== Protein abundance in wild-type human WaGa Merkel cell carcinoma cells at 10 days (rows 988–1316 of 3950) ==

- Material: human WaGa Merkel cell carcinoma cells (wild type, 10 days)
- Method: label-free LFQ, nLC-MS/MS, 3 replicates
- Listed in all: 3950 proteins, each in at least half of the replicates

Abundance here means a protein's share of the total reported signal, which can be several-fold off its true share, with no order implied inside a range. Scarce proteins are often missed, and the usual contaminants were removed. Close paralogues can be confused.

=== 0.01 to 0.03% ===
{"gene_name": "AASDHPPT", "protein_name": "L-aminoadipate-semialdehyde dehydrogenase-phosphopantetheinyl transferase"}
{"gene_name": "ACADM", "protein_name": "Medium-chain specific acyl-CoA dehydrogenase, mitochondrial"}
{"gene_name": "ACP1", "protein_name": "Low molecular weight phosphotyrosine protein phosphatase"}
{"gene_name": "ACTR1A", "protein_name": "Alpha-centractin"}
{"gene_name": "ACYP1", "protein_name": "Acylphosphatase-1"}
{"gene_name": "ADNP", "protein_name": "Activity-dependent neuroprotector homeobox protein"}
{"gene_name": "ADSL", "protein_name": "Adenylosuccinate lyase"}
{"gene_name": "AGK", "protein_name": "Acylglycerol kinase, mitochondrial"}
{"gene_name": "AGO2", "protein_name": "Protein argonaute-2"}
{"gene_name": "AIMP2", "protein_name": "Aminoacyl tRNA synthase complex-interacting multifunctional protein 2"}
{"gene_name": "AK4", "protein_name": "Adenylate kinase 4, mitochondrial"}
{"gene_name": "ALDOC", "protein_name": "Fructose-bisphosphate aldolase C"}
{"gene_name": "ANXA7", "protein_name": "Annexin A7"}
{"gene_name": "AP1B1", "protein_name": "AP-1 complex subunit beta-1"}
{"gene_name": "AP2A2", "protein_name": "AP-2 complex subunit alpha-2"}
{"gene_name": "AP3D1", "protein_name": "AP-3 complex subunit delta-1"}
{"gene_name": "APEH", "protein_name": "Acylamino-acid-releasing enzyme"}
{"gene_name": "AQR", "protein_name": "RNA helicase aquarius"}
{"gene_name": "ARF4", "protein_name": "ADP-ribosylation factor 4"}
{"gene_name": "ARHGEF2", "protein_name": "Rho guanine nucleotide exchange factor 2"}
{"gene_name": "ARL3", "protein_name": "ADP-ribosylation factor-like protein 3"}
{"gene_name": "ARL8A", "protein_name": "ADP-ribosylation factor-like protein 8A"}
{"gene_name": "ARPC3", "protein_name": "Actin-related protein 2/3 complex subunit 3"}
{"gene_name": "ARPC4", "protein_name": "Actin-related protein 2/3 complex subunit 4"}
{"gene_name": "ASNS", "protein_name": "Asparagine synthetase [glutamine-hydrolyzing]"}
{"gene_name": "ATAD3A", "protein_name": "ATPase family AAA domain-containing protein 3A"}
{"gene_name": "ATP5ME", "protein_name": "ATP synthase F(0) complex subunit e, mitochondrial"}
{"gene_name": "ATP5PF", "protein_name": "ATP synthase peripheral stalk subunit F6, mitochondrial"}
{"gene_name": "ATP6V0D1", "protein_name": "V-type proton ATPase subunit d 1"}
{"gene_name": "ATP6V1C1", "protein_name": "V-type proton ATPase subunit C 1"}
{"gene_name": "ATP6V1E1", "protein_name": "V-type proton ATPase subunit E 1"}
{"gene_name": "ATRIP", "protein_name": "ATR-interacting protein"}
{"gene_name": "ATXN10", "protein_name": "Ataxin-10"}
{"gene_name": "ATXN2L", "protein_name": "Ataxin-2-like protein"}
{"gene_name": "BCAS2", "protein_name": "Pre-mRNA-splicing factor SPF27"}
{"gene_name": "BLMH", "protein_name": "Bleomycin hydrolase"}
{"gene_name": "CAPN1", "protein_name": "Calpain-1 catalytic subunit"}
{"gene_name": "CAPRIN1", "protein_name": "Caprin-1"}
{"gene_name": "CARHSP1", "protein_name": "Calcium-regulated heat-stable protein 1"}
{"gene_name": "CAT", "protein_name": "Catalase"}
{"gene_name": "CD81", "protein_name": "CD81 antigen"}
{"gene_name": "CDK11B/CDK11A", "protein_name": "Cyclin-dependent kinase 11B"}
{"gene_name": "CELF1", "protein_name": "CUGBP Elav-like family member 1"}
{"gene_name": "CHAMP1", "protein_name": "Chromosome alignment-maintaining phosphoprotein 1"}
{"gene_name": "CHMP4B", "protein_name": "Charged multivesicular body protein 4b"}
{"gene_name": "CLINT1", "protein_name": "Clathrin interactor 1"}
{"gene_name": "CLTA", "protein_name": "Clathrin light chain A"}
{"gene_name": "CNP", "protein_name": "2',3'-cyclic-nucleotide 3'-phosphodiesterase"}
{"gene_name": "CNPY3", "protein_name": "Protein canopy homolog 3"}
{"gene_name": "COPS3", "protein_name": "COP9 signalosome complex subunit 3"}
{"gene_name": "COPS6", "protein_name": "COP9 signalosome complex subunit 6"}
{"gene_name": "COQ8A", "protein_name": "Atypical kinase COQ8A, mitochondrial"}
{"gene_name": "CPSF3", "protein_name": "Cleavage and polyadenylation specificity factor subunit 3"}
{"gene_name": "CPSF7", "protein_name": "Cleavage and polyadenylation specificity factor subunit 7"}
{"gene_name": "CPT2", "protein_name": "Carnitine O-palmitoyltransferase 2, mitochondrial"}
{"gene_name": "CRKL", "protein_name": "Crk-like protein"}
{"gene_name": "CSDE1", "protein_name": "Cold shock domain-containing protein E1"}
{"gene_name": "CSNK2A2", "protein_name": "Casein kinase II subunit alpha'"}
{"gene_name": "CSNK2B", "protein_name": "Casein kinase II subunit beta"}
{"gene_name": "CSTF1", "protein_name": "Cleavage stimulation factor subunit 1"}
{"gene_name": "CSTF3", "protein_name": "Cleavage stimulation factor subunit 3"}
{"gene_name": "CTCF", "protein_name": "Transcriptional repressor CTCF"}
{"gene_name": "CTNNBL1", "protein_name": "Beta-catenin-like protein 1"}
{"gene_name": "CUL2", "protein_name": "Cullin-2"}
{"gene_name": "CYB5R2", "protein_name": "NADH-cytochrome b5 reductase 2"}
{"gene_name": "CYFIP2", "protein_name": "Cytoplasmic FMR1-interacting protein 2"}
{"gene_name": "DAD1", "protein_name": "Dolichyl-diphosphooligosaccharide--protein glycosyltransferase subunit DAD1"}
{"gene_name": "DBN1", "protein_name": "Drebrin"}
{"gene_name": "DCPS", "protein_name": "m7GpppX diphosphatase"}
{"gene_name": "DDX19A", "protein_name": "ATP-dependent RNA helicase DDX19A"}
{"gene_name": "DHTKD1", "protein_name": "2-oxoadipate dehydrogenase complex component E1"}
{"gene_name": "DHX30", "protein_name": "ATP-dependent RNA helicase DHX30"}
{"gene_name": "DNAJA2", "protein_name": "DnaJ homolog subfamily A member 2"}
{"gene_name": "DNAJA3", "protein_name": "DnaJ homolog subfamily A member 3, mitochondrial"}
{"gene_name": "DNAJB11", "protein_name": "DnaJ homolog subfamily B member 11"}
{"gene_name": "DNASE2", "protein_name": "Deoxyribonuclease-2-alpha"}
{"gene_name": "DNM1", "protein_name": "Dynamin-1"}
{"gene_name": "DPP3", "protein_name": "Dipeptidyl peptidase 3"}
{"gene_name": "DYNLRB1/DYNLRB2", "protein_name": "Dynein light chain roadblock-type 1"}
{"gene_name": "EDC4", "protein_name": "Enhancer of mRNA-decapping protein 4"}
{"gene_name": "EIF1AY", "protein_name": "Eukaryotic translation initiation factor 1A, Y-chromosomal"}
{"gene_name": "EIF3F", "protein_name": "Eukaryotic translation initiation factor 3 subunit F"}
{"gene_name": "EIF3G", "protein_name": "Eukaryotic translation initiation factor 3 subunit G"}
{"gene_name": "EIF3J", "protein_name": "Eukaryotic translation initiation factor 3 subunit J"}
{"gene_name": "EIF3K", "protein_name": "Eukaryotic translation initiation factor 3 subunit K"}
{"gene_name": "EIF4H", "protein_name": "Eukaryotic translation initiation factor 4H"}
{"gene_name": "ELOC", "protein_name": "Elongin-C"}
{"gene_name": "ENOPH1", "protein_name": "Enolase-phosphatase E1"}
{"gene_name": "ENPP4", "protein_name": "Bis(5'-adenosyl)-triphosphatase ENPP4"}
{"gene_name": "EPB41", "protein_name": "Protein 4.1"}
{"gene_name": "ESRP1", "protein_name": "Epithelial splicing regulatory protein 1"}
{"gene_name": "ESYT2", "protein_name": "Extended synaptotagmin-2"}
{"gene_name": "ETFDH", "protein_name": "Electron transfer flavoprotein-ubiquinone oxidoreductase, mitochondrial"}
{"gene_name": "EXOSC10", "protein_name": "Exosome complex component 10"}
{"gene_name": "FAF1", "protein_name": "FAS-associated factor 1"}
{"gene_name": "FAM120A", "protein_name": "Constitutive coactivator of PPAR-gamma-like protein 1"}
{"gene_name": "FAM162A", "protein_name": "Protein FAM162A"}
{"gene_name": "FIP1L1", "protein_name": "Pre-mRNA 3'-end-processing factor FIP1"}
{"gene_name": "FKBP1A", "protein_name": "Peptidyl-prolyl cis-trans isomerase FKBP1A"}
{"gene_name": "FKBP2", "protein_name": "Peptidyl-prolyl cis-trans isomerase FKBP2"}
{"gene_name": "FKBP5", "protein_name": "Peptidyl-prolyl cis-trans isomerase FKBP5"}
{"gene_name": "FTO", "protein_name": "Alpha-ketoglutarate-dependent dioxygenase FTO"}
{"gene_name": "FUBP3", "protein_name": "Far upstream element-binding protein 3"}
{"gene_name": "GAA", "protein_name": "Lysosomal alpha-glucosidase"}
{"gene_name": "GAR1", "protein_name": "H/ACA ribonucleoprotein complex subunit 1"}
{"gene_name": "GDAP1", "protein_name": "Ganglioside-induced differentiation-associated protein 1"}
{"gene_name": "GK/GK3", "protein_name": "Glycerol kinase"}
{"gene_name": "GLRX3", "protein_name": "Glutaredoxin-3"}
{"gene_name": "GMDS", "protein_name": "GDP-mannose 4,6 dehydratase"}
{"gene_name": "GNAI2", "protein_name": "Guanine nucleotide-binding protein G(i) subunit alpha-2"}
{"gene_name": "GNAS", "protein_name": "Guanine nucleotide-binding protein G(s) subunit alpha isoforms XLas"}
{"gene_name": "GNB2", "protein_name": "Guanine nucleotide-binding protein G(I)/G(S)/G(T) subunit beta-2"}
{"gene_name": "GPHN", "protein_name": "Gephyrin"}
{"gene_name": "GRB2", "protein_name": "Growth factor receptor-bound protein 2"}
{"gene_name": "GRPEL1", "protein_name": "GrpE protein homolog 1, mitochondrial"}
{"gene_name": "GSN", "protein_name": "Gelsolin"}
{"gene_name": "HDGFL2", "protein_name": "Hepatoma-derived growth factor-related protein 2"}
{"gene_name": "HDHD5", "protein_name": "Haloacid dehalogenase-like hydrolase domain-containing 5"}
{"gene_name": "HDLBP", "protein_name": "Vigilin"}
{"gene_name": "HEXB", "protein_name": "Beta-hexosaminidase subunit beta"}
{"gene_name": "HGS", "protein_name": "Hepatocyte growth factor-regulated tyrosine kinase substrate"}
{"gene_name": "HIBCH", "protein_name": "3-hydroxyisobutyryl-CoA hydrolase, mitochondrial"}
{"gene_name": "HMGA1", "protein_name": "High mobility group protein HMG-I/HMG-Y"}
{"gene_name": "HNRNPLL", "protein_name": "Heterogeneous nuclear ribonucleoprotein L-like"}
{"gene_name": "HSP90AB2P", "protein_name": "Putative heat shock protein HSP 90-beta 2"}
{"gene_name": "IDH3A", "protein_name": "Isocitrate dehydrogenase [NAD] subunit alpha, mitochondrial"}
{"gene_name": "ILKAP", "protein_name": "Integrin-linked kinase-associated serine/threonine phosphatase 2C"}
{"gene_name": "ILVBL", "protein_name": "2-hydroxyacyl-CoA lyase 2"}
{"gene_name": "INSM1", "protein_name": "Insulinoma-associated protein 1"}
{"gene_name": "IPO9", "protein_name": "Importin-9"}
{"gene_name": "ITPA", "protein_name": "Inosine triphosphate pyrophosphatase"}
{"gene_name": "JUP", "protein_name": "Junction plakoglobin"}
{"gene_name": "KIF21A", "protein_name": "Kinesin-like protein KIF21A"}
{"gene_name": "KIF2A", "protein_name": "Kinesin-like protein KIF2A"}
{"gene_name": "KIFC1", "protein_name": "Kinesin-like protein KIFC1"}
{"gene_name": "LANCL1", "protein_name": "Glutathione S-transferase LANCL1"}
{"gene_name": "LARP1", "protein_name": "La-related protein 1"}
{"gene_name": "LGALS3BP", "protein_name": "Galectin-3-binding protein"}
{"gene_name": "LMAN1", "protein_name": "Protein ERGIC-53"}
{"gene_name": "LPCAT3", "protein_name": "Lysophospholipid acyltransferase 5"}
{"gene_name": "LSM8", "protein_name": "U6 snRNA-associated Sm-like protein LSm8"}
{"gene_name": "MANF", "protein_name": "Mesencephalic astrocyte-derived neurotrophic factor"}
{"gene_name": "MAP1S", "protein_name": "Microtubule-associated protein 1S"}
{"gene_name": "MAPK1", "protein_name": "Mitogen-activated protein kinase 1"}
{"gene_name": "MCTS1", "protein_name": "Malignant T-cell-amplified sequence 1"}
{"gene_name": "MDN1", "protein_name": "Midasin"}
{"gene_name": "METAP2", "protein_name": "Methionine aminopeptidase 2"}
{"gene_name": "MIA3", "protein_name": "Transport and Golgi organization protein 1 homolog"}
{"gene_name": "MOGS", "protein_name": "Mannosyl-oligosaccharide glucosidase"}
{"gene_name": "MRPL12", "protein_name": "Large ribosomal subunit protein bL12m"}
{"gene_name": "MT-CO2", "protein_name": "Cytochrome c oxidase subunit 2"}
{"gene_name": "MTA1", "protein_name": "Metastasis-associated protein MTA1"}
{"gene_name": "MTAP", "protein_name": "S-methyl-5'-thioadenosine phosphorylase"}
{"gene_name": "MTX2", "protein_name": "Metaxin-2"}
{"gene_name": "MYEF2", "protein_name": "Myelin expression factor 2"}
{"gene_name": "NAA10", "protein_name": "N-alpha-acetyltransferase 10"}
{"gene_name": "NAA50", "protein_name": "N-alpha-acetyltransferase 50"}
{"gene_name": "NAGK", "protein_name": "N-acetyl-D-glucosamine kinase"}
{"gene_name": "NAXE", "protein_name": "NAD(P)H-hydrate epimerase"}
{"gene_name": "NCKAP1", "protein_name": "Nck-associated protein 1"}
{"gene_name": "NCLN", "protein_name": "BOS complex subunit NCLN"}
{"gene_name": "NDUFS1", "protein_name": "NADH-ubiquinone oxidoreductase 75 kDa subunit, mitochondrial"}
{"gene_name": "NDUFS3", "protein_name": "NADH dehydrogenase [ubiquinone] iron-sulfur protein 3, mitochondrial"}
{"gene_name": "NELFB", "protein_name": "Negative elongation factor B"}
{"gene_name": "NMT1", "protein_name": "Glycylpeptide N-tetradecanoyltransferase 1"}
{"gene_name": "NSFL1C", "protein_name": "NSFL1 cofactor p47"}
{"gene_name": "NUCB1", "protein_name": "Nucleobindin-1"}
{"gene_name": "NUP133", "protein_name": "Nuclear pore complex protein Nup133"}
{"gene_name": "NUP160", "protein_name": "Nuclear pore complex protein Nup160"}
{"gene_name": "OCIAD2", "protein_name": "OCIA domain-containing protein 2"}
{"gene_name": "OSGEP", "protein_name": "tRNA N6-adenosine threonylcarbamoyltransferase"}
{"gene_name": "OXSR1", "protein_name": "Serine/threonine-protein kinase OSR1"}
{"gene_name": "PABPC4", "protein_name": "Polyadenylate-binding protein 4"}
{"gene_name": "PABPN1", "protein_name": "Polyadenylate-binding protein 2"}
{"gene_name": "PACSIN2", "protein_name": "Protein kinase C and casein kinase substrate in neurons protein 2"}
{"gene_name": "PAFAH1B2", "protein_name": "Platelet-activating factor acetylhydrolase IB subunit alpha2"}
{"gene_name": "PAK2", "protein_name": "Serine/threonine-protein kinase PAK 2"}
{"gene_name": "PBRM1", "protein_name": "Protein polybromo-1"}
{"gene_name": "PCP4", "protein_name": "Calmodulin regulator protein PCP4"}
{"gene_name": "PCSK2", "protein_name": "Neuroendocrine convertase 2"}
{"gene_name": "PCYOX1", "protein_name": "Prenylcysteine oxidase 1"}
{"gene_name": "PDAP1", "protein_name": "28 kDa heat- and acid-stable phosphoprotein"}
{"gene_name": "PDCD4", "protein_name": "Programmed cell death protein 4"}
{"gene_name": "PDCD6", "protein_name": "Programmed cell death protein 6"}
{"gene_name": "PDXDC1", "protein_name": "Pyridoxal-dependent decarboxylase domain-containing protein 1"}
{"gene_name": "PDXP", "protein_name": "Chronophin"}
{"gene_name": "PFAS", "protein_name": "Phosphoribosylformylglycinamidine synthase"}
{"gene_name": "PFDN2", "protein_name": "Prefoldin subunit 2"}
{"gene_name": "PGAM5", "protein_name": "Serine/threonine-protein phosphatase PGAM5, mitochondrial"}
{"gene_name": "PGM1", "protein_name": "Phosphoglucomutase-1"}
{"gene_name": "PGM2", "protein_name": "Phosphopentomutase"}
{"gene_name": "PGRMC1", "protein_name": "Membrane-associated progesterone receptor component 1"}
{"gene_name": "PHF5A", "protein_name": "PHD finger-like domain-containing protein 5A"}
{"gene_name": "PHPT1", "protein_name": "14 kDa phosphohistidine phosphatase"}
{"gene_name": "PITPNB", "protein_name": "Phosphatidylinositol transfer protein beta isoform"}
{"gene_name": "PLAA", "protein_name": "Phospholipase A-2-activating protein"}
{"gene_name": "PLP2", "protein_name": "Proteolipid protein 2"}
{"gene_name": "PLRG1", "protein_name": "Pleiotropic regulator 1"}
{"gene_name": "PNPT1", "protein_name": "Polyribonucleotide nucleotidyltransferase 1, mitochondrial"}
{"gene_name": "POLDIP3", "protein_name": "Polymerase delta-interacting protein 3"}
{"gene_name": "PPAT", "protein_name": "Amidophosphoribosyltransferase"}
{"gene_name": "PPIL4", "protein_name": "Peptidyl-prolyl cis-trans isomerase-like 4"}
{"gene_name": "PPM1A", "protein_name": "Protein phosphatase 1A"}
{"gene_name": "PPP1CC", "protein_name": "Serine/threonine-protein phosphatase PP1-gamma catalytic subunit"}
{"gene_name": "PPP1R12A", "protein_name": "Protein phosphatase 1 regulatory subunit 12A"}
{"gene_name": "PPT1", "protein_name": "Palmitoyl-protein thioesterase 1"}
{"gene_name": "PRPF31", "protein_name": "U4/U6 small nuclear ribonucleoprotein Prp31"}
{"gene_name": "PRPSAP2", "protein_name": "Phosphoribosyl pyrophosphate synthase-associated protein 2"}
{"gene_name": "PSMB7", "protein_name": "Proteasome subunit beta type-7"}
{"gene_name": "PSMD14", "protein_name": "26S proteasome non-ATPase regulatory subunit 14"}
{"gene_name": "PSME3", "protein_name": "Proteasome activator complex subunit 3"}
{"gene_name": "PSMF1", "protein_name": "Proteasome inhibitor PI31 subunit"}
{"gene_name": "PSPH", "protein_name": "Phosphoserine phosphatase"}
{"gene_name": "PTGR1", "protein_name": "Prostaglandin reductase 1"}
{"gene_name": "PTPA", "protein_name": "Serine/threonine-protein phosphatase 2A activator"}
{"gene_name": "PTPN11", "protein_name": "Tyrosine-protein phosphatase non-receptor type 11"}
{"gene_name": "QDPR", "protein_name": "Dihydropteridine reductase"}
{"gene_name": "RAB5C", "protein_name": "Ras-related protein Rab-5C"}
{"gene_name": "RAD50", "protein_name": "DNA repair protein RAD50"}
{"gene_name": "RAE1", "protein_name": "mRNA export factor RAE1"}
{"gene_name": "RANBP3", "protein_name": "Ran-binding protein 3"}
{"gene_name": "RBBP7", "protein_name": "Histone-binding protein RBBP7"}
{"gene_name": "RBM17", "protein_name": "Splicing factor 45"}
{"gene_name": "RCC1", "protein_name": "Regulator of chromosome condensation"}
{"gene_name": "RDX", "protein_name": "Radixin"}
{"gene_name": "RFC4", "protein_name": "Replication factor C subunit 4"}
{"gene_name": "RHOG", "protein_name": "Rho-related GTP-binding protein RhoG"}
{"gene_name": "RNF20", "protein_name": "E3 ubiquitin-protein ligase BRE1A"}
{"gene_name": "RPL37A", "protein_name": "Large ribosomal subunit protein eL43"}
{"gene_name": "RPS15", "protein_name": "Small ribosomal subunit protein uS19"}
{"gene_name": "RTN4", "protein_name": "Reticulon-4"}
{"gene_name": "SAR1A", "protein_name": "Small COPII coat GTPase SAR1A"}
{"gene_name": "SARM1", "protein_name": "NAD(+) hydrolase SARM1"}
{"gene_name": "SARS2", "protein_name": "Serine--tRNA ligase, mitochondrial"}
{"gene_name": "SCFD1", "protein_name": "Sec1 family domain-containing protein 1"}
{"gene_name": "SEC16A", "protein_name": "Protein transport protein Sec16A"}
{"gene_name": "SEC22B", "protein_name": "Vesicle-trafficking protein SEC22b"}
{"gene_name": "SEC61A1", "protein_name": "Protein transport protein Sec61 subunit alpha isoform 1"}
{"gene_name": "SEPHS1", "protein_name": "Selenide, water dikinase 1"}
{"gene_name": "SEPTIN7", "protein_name": "Septin-7"}
{"gene_name": "SF3B5", "protein_name": "Splicing factor 3B subunit 5"}
{"gene_name": "SF3B6", "protein_name": "Splicing factor 3B subunit 6"}
{"gene_name": "SIN3A", "protein_name": "Paired amphipathic helix protein Sin3a"}
{"gene_name": "SLC16A1", "protein_name": "Monocarboxylate transporter 1"}
{"gene_name": "SLC1A4", "protein_name": "Neutral amino acid transporter A"}
{"gene_name": "SLC25A1", "protein_name": "Tricarboxylate transport protein, mitochondrial"}
{"gene_name": "SLC25A10", "protein_name": "Mitochondrial dicarboxylate carrier"}
{"gene_name": "SLC25A22", "protein_name": "Mitochondrial glutamate carrier 1"}
{"gene_name": "SLC35B2", "protein_name": "Adenosine 3'-phospho 5'-phosphosulfate transporter 1"}
{"gene_name": "SMARCC2", "protein_name": "SWI/SNF complex subunit SMARCC2"}
{"gene_name": "SMARCE1", "protein_name": "SWI/SNF-related matrix-associated actin-dependent regulator of chromatin subfamily E member 1"}
{"gene_name": "SNRPF", "protein_name": "Small nuclear ribonucleoprotein F"}
{"gene_name": "SNRPG/SNRPGP15", "protein_name": "Small nuclear ribonucleoprotein G"}
{"gene_name": "SNX1", "protein_name": "Sorting nexin-1"}
{"gene_name": "SPAG9", "protein_name": "C-Jun-amino-terminal kinase-interacting protein 4"}
{"gene_name": "SRM", "protein_name": "Spermidine synthase"}
{"gene_name": "SRP54", "protein_name": "Signal recognition particle subunit SRP54"}
{"gene_name": "SRP68", "protein_name": "Signal recognition particle subunit SRP68"}
{"gene_name": "SRP72", "protein_name": "Signal recognition particle subunit SRP72"}
{"gene_name": "SRPK1", "protein_name": "SRSF protein kinase 1"}
{"gene_name": "SRRM1", "protein_name": "Serine/arginine repetitive matrix protein 1"}
{"gene_name": "SRSF10", "protein_name": "Serine/arginine-rich splicing factor 10"}
{"gene_name": "SRSF11", "protein_name": "Serine/arginine-rich splicing factor 11"}
{"gene_name": "SSR1", "protein_name": "Translocon-associated protein subunit alpha"}
{"gene_name": "SSR4", "protein_name": "Translocon-associated protein subunit delta"}
{"gene_name": "STAG2", "protein_name": "Cohesin subunit SA-2"}
{"gene_name": "STAT3", "protein_name": "Signal transducer and activator of transcription 3"}
{"gene_name": "STT3B", "protein_name": "Dolichyl-diphosphooligosaccharide--protein glycosyltransferase subunit STT3B"}
{"gene_name": "SUGT1", "protein_name": "Protein SGT1 homolog"}
{"gene_name": "SUMO1/SUMO1P1", "protein_name": "Small ubiquitin-related modifier 1"}
{"gene_name": "SUN1", "protein_name": "SUN domain-containing protein 1"}
{"gene_name": "SUN2", "protein_name": "SUN domain-containing protein 2"}
{"gene_name": "SUPT5H", "protein_name": "Transcription elongation factor SPT5"}
{"gene_name": "SURF4", "protein_name": "Surfeit locus protein 4"}
{"gene_name": "SYNE1", "protein_name": "Nesprin-1"}
{"gene_name": "SYP", "protein_name": "Synaptophysin"}
{"gene_name": "SYT1", "protein_name": "Synaptotagmin-1"}
{"gene_name": "TBCC", "protein_name": "Tubulin-specific chaperone C"}
{"gene_name": "TBCD", "protein_name": "Tubulin-specific chaperone D"}
{"gene_name": "TBL1XR1", "protein_name": "F-box-like/WD repeat-containing protein TBL1XR1"}
{"gene_name": "TCOF1", "protein_name": "Treacle protein"}
{"gene_name": "TFG", "protein_name": "Protein TFG"}
{"gene_name": "THOC5", "protein_name": "THO complex subunit 5"}
{"gene_name": "THUMPD1", "protein_name": "THUMP domain-containing protein 1"}
{"gene_name": "TIMM13", "protein_name": "Mitochondrial import inner membrane translocase subunit Tim13"}
{"gene_name": "TIMM50", "protein_name": "Mitochondrial import inner membrane translocase subunit TIM50"}
{"gene_name": "TM9SF2", "protein_name": "Transmembrane 9 superfamily member 2"}
{"gene_name": "TMED2", "protein_name": "Transmembrane emp24 domain-containing protein 2"}
{"gene_name": "TMEM33", "protein_name": "Transmembrane protein 33"}
{"gene_name": "TMX3", "protein_name": "Protein disulfide-isomerase TMX3"}
{"gene_name": "TMX4", "protein_name": "Thioredoxin-related transmembrane protein 4"}
{"gene_name": "TNPO2", "protein_name": "Transportin-2"}
{"gene_name": "TP53BP1", "protein_name": "TP53-binding protein 1"}
{"gene_name": "TPM3", "protein_name": "Tropomyosin alpha-3 chain"}
{"gene_name": "TRIM25", "protein_name": "E3 ubiquitin/ISG15 ligase TRIM25"}
{"gene_name": "TRMT6", "protein_name": "tRNA (adenine(58)-N(1))-methyltransferase non-catalytic subunit TRM6"}
{"gene_name": "TSFM", "protein_name": "Elongation factor Ts, mitochondrial"}
{"gene_name": "TSNAX", "protein_name": "Translin-associated protein X"}
{"gene_name": "TSPO", "protein_name": "Translocator protein"}
{"gene_name": "TUBG1/TUBG2", "protein_name": "Tubulin gamma-1 chain"}
{"gene_name": "TWF1", "protein_name": "Twinfilin-1"}
{"gene_name": "TWF2", "protein_name": "Twinfilin-2"}
{"gene_name": "TXLNA", "protein_name": "Alpha-taxilin"}
{"gene_name": "UBE2D3/UBE2D2", "protein_name": "Ubiquitin-conjugating enzyme E2 D3"}
{"gene_name": "UBQLN1", "protein_name": "Ubiquilin-1"}
{"gene_name": "UBXN7", "protein_name": "UBX domain-containing protein 7"}
{"gene_name": "UCHL5", "protein_name": "Ubiquitin carboxyl-terminal hydrolase isozyme L5"}
{"gene_name": "UFL1", "protein_name": "E3 UFM1-protein ligase 1"}
{"gene_name": "UGP2", "protein_name": "UTP--glucose-1-phosphate uridylyltransferase"}
{"gene_name": "UMPS", "protein_name": "Uridine 5'-monophosphate synthase"}
{"gene_name": "UQCRB", "protein_name": "Cytochrome b-c1 complex subunit 7"}
{"gene_name": "UQCRQ", "protein_name": "Cytochrome b-c1 complex subunit 8"}
{"gene_name": "USP15", "protein_name": "Ubiquitin carboxyl-terminal hydrolase 15"}
{"gene_name": "USP39", "protein_name": "Ubiquitin carboxyl-terminal hydrolase 39"}
{"gene_name": "USP9X/USP9Y", "protein_name": "Ubiquitin carboxyl-terminal hydrolase 9X"}
{"gene_name": "VBP1", "protein_name": "Prefoldin subunit 3"}
{"gene_name": "VPS26A", "protein_name": "Vacuolar protein sorting-associated protein 26A"}
{"gene_name": "VPS29", "protein_name": "Vacuolar protein sorting-associated protein 29"}
{"gene_name": "VPS4B", "protein_name": "Vacuolar protein sorting-associated protein 4B"}
{"gene_name": "WBP11", "protein_name": "WW domain-binding protein 11"}
{"gene_name": "WDHD1", "protein_name": "WD repeat and HMG-box DNA-binding protein 1"}
{"gene_name": "WDR1", "protein_name": "WD repeat-containing protein 1"}
{"gene_name": "WDR82", "protein_name": "WD repeat-containing protein 82"}
{"gene_name": "WRNIP1", "protein_name": "ATPase WRNIP1"}
{"gene_name": "XPO7", "protein_name": "Exportin-7"}
{"gene_name": "YLPM1", "protein_name": "YLP motif-containing protein 1"}
{"gene_name": "ZFR", "protein_name": "Zinc finger RNA-binding protein"}
{"gene_name": "ZNF207", "protein_name": "BUB3-interacting and GLEBS motif-containing protein ZNF207"}
{"gene_name": "ZNF326", "protein_name": "DBIRD complex subunit ZNF326"}